TG 16:0_24:0_18:2

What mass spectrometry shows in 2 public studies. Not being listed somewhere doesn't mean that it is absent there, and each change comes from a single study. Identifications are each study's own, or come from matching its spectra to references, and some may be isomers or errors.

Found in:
  bulb (Allium sativum)	1 study
  white adipose tissue (Homo sapiens)	1 study
  fruit (Solanum lycopersicum)	1 study